P81827 Urinary protein 1, Rattus norvegicus

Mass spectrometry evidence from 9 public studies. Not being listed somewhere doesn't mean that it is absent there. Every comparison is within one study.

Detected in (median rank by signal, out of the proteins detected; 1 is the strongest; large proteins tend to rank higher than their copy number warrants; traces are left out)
  urine — no. 6 of 1900 (1 study)
  intestinal fluid — no. 230 of 480 (1 study)
  liver — no. 1700 of 2600 (4 studies, 1100 to 2200)

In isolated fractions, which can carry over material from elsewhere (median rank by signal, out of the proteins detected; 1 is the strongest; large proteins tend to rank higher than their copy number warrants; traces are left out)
  urine, extracellular vesicles — no. 47 of 410 (1 study)
  primary hepatocytes, culture medium — no. 120 of 720 (1 study)
  liver, microsomes — no. 490 of 5400 (1 study)

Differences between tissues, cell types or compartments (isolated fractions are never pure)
  brain vs liver, in Rattus norvegicus: quantified only in liver (n=3)
  testis vs liver, in Rattus norvegicus: quantified only in liver (n=3)